ATPase family AAA domain-containing protein 3C (ATAD3C) in Homo sapiens

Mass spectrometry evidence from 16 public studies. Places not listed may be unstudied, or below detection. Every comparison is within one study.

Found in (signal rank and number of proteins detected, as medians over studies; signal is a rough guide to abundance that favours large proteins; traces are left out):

• oocytes: no. 72 of 1900 (1 study)
• PEO1 cells: no. 210 of 6300 (1 study)
• 2-cell embryo: no. 260 of 6100 (1 study)
• germinal vesicle oocytes: no. 280 of 6000 (1 study)
• BE(2)-C cells: no. 510 of 7400 (1 study)
• glioblastoma primary cells: no. 930 of 3200 (1 study)
• white matter: no. 800 of 1200 (1 study)
• blastocyst: no. 1800 of 5800 (1 study)
• mobilized peripheral blood CD34+ cells: no. 2200 of 8300 (1 study)
• leukemic stem/progenitor cells: no. 2100 of 7800 (1 study)
• differentiated neurons: no. 1500 of 3200 (1 study)
• HepaRG cells: no. 1400 of 2200 (1 study)
• neuroepithelial stem cells: no. 2100 of 3200 (1 study)
• medulloblastoma: no. 3200 of 7200 (1 study)
• melanoma: no. 3000 of 4800 (1 study)
• colorectal cancer organoids: no. 3600 of 6400 (1 study)
• OV231 cells: no. 3800 of 7200 (1 study)
• OVCAR-3 cells: no. 4800 of 7300 (1 study)

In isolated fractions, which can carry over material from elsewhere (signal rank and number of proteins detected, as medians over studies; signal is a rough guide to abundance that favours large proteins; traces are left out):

• middle frontal gyrus, membranes: no. 400 of 1700 (1 study)

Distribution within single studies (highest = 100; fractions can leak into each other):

• fractions of HEK293T cells: whole 100, SEC61b-positive ER membrane vesicles 50, microsomes 35

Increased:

• 60 days of differentiation vs undifferentiated stem cells [human neocortex-derived neuroepithelial stem cell cultures]: 1.8x (n=3)
• 120 days of differentiation vs undifferentiated stem cells [human neocortex-derived neuroepithelial stem cell cultures]: 4.6x (n=2)

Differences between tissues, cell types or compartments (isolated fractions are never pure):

• microsomes vs cell lysate [human HEK293T cells expressing cleavable epitope-tagged REEP5]: 1.5x lower (n=3)
• microsomes vs cell lysate [human HEK293T cells expressing cleavable epitope-tagged SEC61b]: 2.7x lower (n=3)
• MCF-7 vs HEK293 cells [Homo sapiens]: 1.8x lower (n=3)

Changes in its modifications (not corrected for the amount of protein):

• S251 phosphorylation (Q5T2N8): differentiated adipocytes (solvent) vs preadipocytes [differentiated human SGBS adipocytes at day 12 vs human SGBS preadipocytes]: 1.7x lower (n=4)